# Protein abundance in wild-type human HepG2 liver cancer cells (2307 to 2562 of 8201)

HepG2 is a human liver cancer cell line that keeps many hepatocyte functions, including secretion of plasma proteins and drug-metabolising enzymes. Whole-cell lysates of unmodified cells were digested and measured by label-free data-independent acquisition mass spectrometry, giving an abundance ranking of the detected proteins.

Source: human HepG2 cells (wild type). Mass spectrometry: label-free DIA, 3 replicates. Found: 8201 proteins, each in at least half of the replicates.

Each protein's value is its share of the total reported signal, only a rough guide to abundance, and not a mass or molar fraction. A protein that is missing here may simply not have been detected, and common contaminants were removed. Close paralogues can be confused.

| gene name | description | amount (ppm) |
| --- | --- | --- |
| PACSIN3 | Protein kinase C and casein kinase substrate in neurons protein 3 | 56 |
| EME1 | Structure-specific endonuclease subunit EME1 | 56 |
| VCPIP1 | Deubiquitinating protein VCPIP1 | 56 |
| ATP6AP1 | V-type proton ATPase subunit S1 | 56 |
| ITGAV | Integrin alpha-V | 56 |
| RRP9 | U3 small nucleolar RNA-interacting protein 2 | 56 |
| DERA | Deoxyribose-phosphate aldolase | 56 |
| CBL | E3 ubiquitin-protein ligase CBL | 56 |
| GADD45GIP1 | Large ribosomal subunit protein mL64 | 56 |
| KDM3B | Lysine-specific demethylase 3B | 56 |
| CD2AP | CD2-associated protein | 56 |
| SLC30A6 | Zinc transporter 6 | 56 |
| ZCCHC9 | Zinc finger CCHC domain-containing protein 9 | 56 |
| SNX14 | Sorting nexin-14 | 55 |
| NUP42 | Nucleoporin NUP42 | 55 |
| VMP1 | Vacuole membrane protein 1 | 55 |
| SPAG7 | Sperm-associated antigen 7 | 55 |
| GMPPA | Mannose-1-phosphate guanylyltransferase regulatory subunit alpha | 55 |
| AP3M1 | AP-3 complex subunit mu-1 | 55 |
| TOLLIP | Toll-interacting protein | 55 |
| MRPS22 | Small ribosomal subunit protein mS22 | 55 |
| TMEM41A | Transmembrane protein 41A | 55 |
| FRK | Tyrosine-protein kinase FRK | 55 |
| PRCP | Lysosomal Pro-X carboxypeptidase | 55 |
| LRP1 | Prolow-density lipoprotein receptor-related protein 1 | 55 |
| MAN2A1 | Alpha-mannosidase 2 | 55 |
| SCRN1 | Secernin-1 | 55 |
| TRAPPC12 | Trafficking protein particle complex subunit 12 | 55 |
| CDH1 | Cadherin-1 | 55 |
| MAGED2 | Melanoma-associated antigen D2 | 55 |
| SHPK | Sedoheptulokinase | 55 |
| CFDP1 | Craniofacial development protein 1 | 55 |
| SEPHS1 | Selenide, water dikinase 1 | 55 |
| ARID3A | AT-rich interactive domain-containing protein 3A | 55 |
| NUMA1 | Nuclear mitotic apparatus protein 1 | 55 |
| OSBP | Oxysterol-binding protein 1 | 55 |
| COPS4 | COP9 signalosome complex subunit 4 | 55 |
| MYO18A | Unconventional myosin-XVIIIa | 55 |
| PWWP2A | PWWP domain-containing protein 2A | 55 |
| COTL1 | Coactosin-like protein | 55 |
| PTPN2 | Tyrosine-protein phosphatase non-receptor type 2 | 55 |
| MARS2 | Methionine--tRNA ligase, mitochondrial | 55 |
| ENY2 | Transcription and mRNA export factor ENY2 | 55 |
| CTSH | Pro-cathepsin H | 54 |
| ACSL1 | Long-chain-fatty-acid--CoA ligase 1 | 54 |
| PUS10 | tRNA pseudouridine synthase Pus10 | 54 |
| CXADR | Coxsackievirus and adenovirus receptor | 54 |
| ORC6 | Origin recognition complex subunit 6 | 54 |
| FARP1 | FERM, ARHGEF and pleckstrin domain-containing protein 1 | 54 |
| OBSL1 | Obscurin-like protein 1 | 54 |
| NUP155 | Nuclear pore complex protein Nup155 | 54 |
| AP3D1 | AP-3 complex subunit delta-1 | 54 |
| OTULIN | Ubiquitin thioesterase otulin | 54 |
| TAGLN2 | Transgelin-2 | 54 |
| POTEJ | POTE ankyrin domain family member J | 54 |
| CBX5 | Chromobox protein homolog 5 | 54 |
| MTIF2 | Translation initiation factor IF-2, mitochondrial | 54 |
| AGXT | Alanine--glyoxylate aminotransferase | 54 |
| BPNT1 | 3'(2'),5'-bisphosphate nucleotidase 1 | 54 |
| TIMM23 | Mitochondrial import inner membrane translocase subunit Tim23 | 54 |
| FTSJ3 | pre-rRNA 2'-O-ribose RNA methyltransferase FTSJ3 | 54 |
| SMARCC1 | SWI/SNF complex subunit SMARCC1 | 54 |
| UBXN4 | UBX domain-containing protein 4 | 54 |
| SERPINA3 | Alpha-1-antichymotrypsin | 54 |
| PDZD11 | PDZ domain-containing protein 11 | 54 |
| DYM | Dymeclin | 54 |
| GTF3C3 | General transcription factor 3C polypeptide 3 | 54 |
| MOB1B/MOB1A | MOB kinase activator 1B | 54 |
| ERCC2 | General transcription and DNA repair factor IIH helicase subunit XPD | 54 |
| TRMT10C | tRNA methyltransferase 10 homolog C | 54 |
| TXN2 | Thioredoxin, mitochondrial | 54 |
| PAK1IP1 | p21-activated protein kinase-interacting protein 1 | 54 |
| PPFIBP1 | Liprin-beta-1 | 54 |
| TTF2 | Transcription termination factor 2 | 54 |
| ARL2 | ADP-ribosylation factor-like protein 2 | 54 |
| AACS | Acetoacetyl-CoA synthetase | 54 |
| STARD10 | START domain-containing protein 10 | 54 |
| LGALS3 | Galectin-3 | 54 |
| DDX20 | Probable ATP-dependent RNA helicase DDX20 | 54 |
| CYP4F3 | Cytochrome P450 4F3 | 54 |
| PLA2G12B | Group XIIB secretory phospholipase A2-like protein | 54 |
| LIPA | Lysosomal acid lipase/cholesteryl ester hydrolase | 54 |
| TRIM33 | E3 ubiquitin-protein ligase TRIM33 | 54 |
| TRIP10 | Cdc42-interacting protein 4 | 54 |
| ACSS1 | Acetyl-coenzyme A synthetase 2-like, mitochondrial | 54 |
| PIN4 | Peptidyl-prolyl cis-trans isomerase NIMA-interacting 4 | 54 |
| CRK | Adapter molecule crk | 53 |
| IRF3 | Interferon regulatory factor 3 | 53 |
| MTOR | Serine/threonine-protein kinase mTOR | 53 |
| PSMD5 | 26S proteasome non-ATPase regulatory subunit 5 | 53 |
| TRMT61A | tRNA (adenine(58)-N(1))-methyltransferase catalytic subunit TRMT61A | 53 |
| FTO | Alpha-ketoglutarate-dependent dioxygenase FTO | 53 |
| RDH11 | Retinol dehydrogenase 11 | 53 |
| LZTS2 | Leucine zipper putative tumor suppressor 2 | 53 |
| PQBP1 | Polyglutamine-binding protein 1 | 53 |
| PTRHD1 | Putative peptidyl-tRNA hydrolase PTRHD1 | 53 |
| TNPO3 | Transportin-3 | 53 |
| MRPL55 | Large ribosomal subunit protein mL55 | 53 |
| OGFOD1 | Prolyl 3-hydroxylase OGFOD1 | 53 |
| TYMS | Thymidylate synthase | 53 |
| RAB23 | Ras-related protein Rab-23 | 53 |
| MAPRE2 | Microtubule-associated protein RP/EB family member 2 | 53 |
| SLC35B2 | Adenosine 3'-phospho 5'-phosphosulfate transporter 1 | 53 |
| C11orf98 | Uncharacterized protein C11orf98 | 53 |
| PCIF1 | mRNA (2'-O-methyladenosine-N(6)-)-methyltransferase | 53 |
| IFT25 | Intraflagellar transport protein 25 homolog | 53 |
| ELMOD2 | ELMO domain-containing protein 2 | 53 |
| PGP | Glycerol-3-phosphate phosphatase | 53 |
| AJUBA | LIM domain-containing protein ajuba | 53 |
| MRPL4 | Large ribosomal subunit protein uL4m | 53 |
| NTMT1 | N-terminal Xaa-Pro-Lys N-methyltransferase 1 | 53 |
| MAT2B | Methionine adenosyltransferase 2 subunit beta | 53 |
| AKR1D1 | Aldo-keto reductase family 1 member D1 | 53 |
| CCL20 | C-C motif chemokine 20 | 53 |
| UBQLN1 | Ubiquilin-1 | 53 |
| MRPS26 | Small ribosomal subunit protein mS26 | 52 |
| ERGIC1 | Endoplasmic reticulum-Golgi intermediate compartment protein 1 | 52 |
| IRF2 | Interferon regulatory factor 2 | 52 |
| NUP43 | Nucleoporin Nup43 | 52 |
| FAM177A1 | Protein FAM177A1 | 52 |
| TP53I3 | Quinone oxidoreductase PIG3 | 52 |
| PPP5C | Serine/threonine-protein phosphatase 5 | 52 |
| RAD50 | DNA repair protein RAD50 | 52 |
| ZNF326 | DBIRD complex subunit ZNF326 | 52 |
| FTCD | Formimidoyltransferase-cyclodeaminase | 52 |
| CASTOR2 | Cytosolic arginine sensor for mTORC1 subunit 2 | 52 |
| NCEH1 | Neutral cholesterol ester hydrolase 1 | 52 |
| LITAF | Lipopolysaccharide-induced tumor necrosis factor-alpha factor | 52 |
| PIP4K2C | Phosphatidylinositol 5-phosphate 4-kinase type-2 gamma | 52 |
| DARS2 | Aspartate--tRNA ligase, mitochondrial | 52 |
| GPAT3 | Glycerol-3-phosphate acyltransferase 3 | 52 |
| DCUN1D1 | DCN1-like protein 1 | 52 |
| DR1 | Protein Dr1 | 52 |
| PPP4C | Serine/threonine-protein phosphatase 4 catalytic subunit | 52 |
| DNM1L | Dynamin-1-like protein | 52 |
| CLPX | ATP-dependent clpX-like chaperone, mitochondrial | 52 |
| MGME1 | Mitochondrial genome maintenance exonuclease 1 | 52 |
| GNL1 | Guanine nucleotide-binding protein-like 1 | 52 |
| SEH1L | Nucleoporin SEH1 | 52 |
| CARS1 | Cysteine--tRNA ligase, cytoplasmic | 52 |
| SKIC8 | Superkiller complex protein 8 | 52 |
| IGSF1 | Immunoglobulin superfamily member 1 | 52 |
| NKTR | NK-tumor recognition protein | 52 |
| SMS | Spermine synthase | 52 |
| BPIFB2 | BPI fold-containing family B member 2 | 52 |
| PBDC1 | Protein PBDC1 | 52 |
| WDR36 | WD repeat-containing protein 36 | 51 |
| OSBPL2 | Oxysterol-binding protein-related protein 2 | 51 |
| YKT6 | Synaptobrevin homolog YKT6 | 51 |
| NLN | Neurolysin, mitochondrial | 51 |
| GBE1 | 1,4-alpha-glucan-branching enzyme | 51 |
| TP53BP1 | TP53-binding protein 1 | 51 |
| ME2 | NAD-dependent malic enzyme, mitochondrial | 51 |
| SQOR | Sulfide:quinone oxidoreductase, mitochondrial | 51 |
| TRIM27 | Zinc finger protein RFP | 51 |
| TGM2 | Protein-glutamine gamma-glutamyltransferase 2 | 51 |
| CYRIB | CYFIP-related Rac1 interactor B | 51 |
| PLXNB2 | Plexin-B2 | 51 |
| YIPF3 | Protein YIPF3 | 51 |
| IMP3 | U3 small nucleolar ribonucleoprotein protein IMP3 | 51 |
| SDR39U1 | Epimerase family protein SDR39U1 | 51 |
| RPRD2 | Regulation of nuclear pre-mRNA domain-containing protein 2 | 51 |
| ITPKA | Inositol-trisphosphate 3-kinase A | 51 |
| DDX10 | Probable ATP-dependent RNA helicase DDX10 | 51 |
| NPM3 | Nucleoplasmin-3 | 51 |
| SORT1 | Sortilin | 51 |
| KRR1 | KRR1 small subunit processome component homolog | 51 |
| PDLIM7 | PDZ and LIM domain protein 7 | 51 |
| COPS7B | COP9 signalosome complex subunit 7b | 51 |
| UBE2R2 | Ubiquitin-conjugating enzyme E2 R2 | 51 |
| CDK11B | cyclin-dependent kinase | 51 |
| TXLNA | Alpha-taxilin | 51 |
| MTCH1 | Mitochondrial carrier homolog 1 | 51 |
| SGPL1 | Sphingosine-1-phosphate lyase 1 | 51 |
| ABCF2 | ATP-binding cassette sub-family F member 2 | 51 |
| XYLB | Xylulose kinase | 51 |
| REXO2 | Oligoribonuclease, mitochondrial | 51 |
| UCK2 | Uridine-cytidine kinase 2 | 51 |
| EMSY | BRCA2-interacting transcriptional repressor EMSY | 51 |
| CYFIP2 | Cytoplasmic FMR1-interacting protein | 50 |
| MRPL18 | Large ribosomal subunit protein uL18m | 50 |
| MED19 | Mediator of RNA polymerase II transcription subunit 19 | 50 |
| GAN | Gigaxonin | 50 |
| MRPS18A | Large ribosomal subunit protein mL66 | 50 |
| DHX36 | ATP-dependent DNA/RNA helicase DHX36 | 50 |
| RUNX1 | Runt-related transcription factor 1 | 50 |
| FASTKD2 | FAST kinase domain-containing protein 2, mitochondrial | 50 |
| ERBB2 | Receptor tyrosine-protein kinase erbB-2 | 50 |
| SEMA3B | Semaphorin-3B | 50 |
| USP47 | Ubiquitin carboxyl-terminal hydrolase 47 | 50 |
| CUL3 | Cullin-3 | 50 |
| CDK2 | Cyclin-dependent kinase 2 | 50 |
| AIF1L | Allograft inflammatory factor 1-like | 50 |
| SYNGR2 | Synaptogyrin-2 | 50 |
| SLC25A22 | Mitochondrial glutamate carrier 1 | 50 |
| SPAG9 | C-Jun-amino-terminal kinase-interacting protein 4 | 50 |
| KHNYN | Protein KHNYN | 50 |
| CHDH | Choline dehydrogenase, mitochondrial | 50 |
| ATP6V1H | V-type proton ATPase subunit H | 50 |
| MPI | Mannose-6-phosphate isomerase | 50 |
| COQ6 | Ubiquinone biosynthesis monooxygenase COQ6, mitochondrial | 50 |
| MVK | Mevalonate kinase | 50 |
| XPC | DNA repair protein complementing XP-C cells | 50 |
| TCERG1 | Transcription elongation regulator 1 | 50 |
| CD74 | HLA class II histocompatibility antigen gamma chain | 50 |
| PRPF4 | U4/U6 small nuclear ribonucleoprotein Prp4 | 50 |
| POLR2E | DNA-directed RNA polymerases I, II, and III subunit RPABC1 | 50 |
| ZNF512B | Zinc finger protein 512B | 50 |
| METAP1 | Methionine aminopeptidase 1 | 50 |
| TMEM205 | Transmembrane protein 205 | 50 |
| AURKB | Aurora kinase B | 50 |
| MEMO1 | Protein MEMO1 | 50 |
| WDR18 | WD repeat-containing protein 18 | 50 |
| PLRG1 | Pleiotropic regulator 1 | 50 |
| MRPL48 | Large ribosomal subunit protein mL48 | 50 |
| REEP6 | Receptor expression-enhancing protein 6 | 49 |
| UNG | Uracil-DNA glycosylase | 49 |
| MAPK3 | Mitogen-activated protein kinase 3 | 49 |
| TBL3 | Transducin beta-like protein 3 | 49 |
| LIG3 | DNA ligase 3 | 49 |
| UBQLN2 | Ubiquilin-2 | 49 |
| CORO2A | Coronin-2A | 49 |
| HPS5 | BLOC-2 complex member HPS5 | 49 |
| TESC | Calcineurin B homologous protein 3 | 49 |
| TUBGCP3 | Gamma-tubulin complex component 3 | 49 |
| PIGU | GPI-anchor transamidase component PIGU | 49 |
| POLR3B | DNA-directed RNA polymerase III subunit RPC2 | 49 |
| MRPS25 | Small ribosomal subunit protein mS25 | 49 |
| CSTF2T | Cleavage stimulation factor subunit 2 tau variant | 49 |
| PLOD3 | Multifunctional procollagen lysine hydroxylase and glycosyltransferase LH3 | 49 |
| DYNLT1 | Dynein light chain Tctex-type 1 | 49 |
| CLPTM1L | Lipid scramblase CLPTM1L | 49 |
| UBA5 | Ubiquitin-like modifier-activating enzyme 5 | 49 |
| YIF1A | Protein YIF1A | 49 |
| SIN3A | Paired amphipathic helix protein Sin3a | 49 |
| ATE1 | Arginyl-tRNA--protein transferase 1 | 49 |
| PEF1 | Peflin | 49 |
| HDHD3 | Haloacid dehalogenase-like hydrolase domain-containing protein 3 | 49 |
| UTP15 | U3 small nucleolar RNA-associated protein 15 homolog | 49 |
| UBE2G2 | Ubiquitin-conjugating enzyme E2 G2 | 49 |
| JAGN1 | Protein jagunal homolog 1 | 49 |
| AP1S1 | AP-1 complex subunit sigma-1A | 49 |
| TCOF1 | Treacle protein | 49 |
| RBM10 | RNA-binding protein 10 | 49 |
| PTGES2 | Prostaglandin E synthase 2 | 49 |
| NOP14 | Nucleolar protein 14 | 49 |
| ACSS2 | Acetyl-coenzyme A synthetase, cytoplasmic | 49 |
| GNS | N-acetylglucosamine-6-sulfatase | 49 |
| MRPS10 | Small ribosomal subunit protein uS10m | 49 |
| ATP5IF1 | ATPase inhibitor, mitochondrial | 49 |
| A1CF | APOBEC1 complementation factor | 49 |
| C2orf49 | Ashwin | 49 |
| MFF | Mitochondrial fission factor | 49 |
| UBXN1 | UBX domain-containing protein 1 | 49 |
| PRMT3 | Protein arginine N-methyltransferase 3 | 49 |
| THYN1 | Thymocyte nuclear protein 1 | 49 |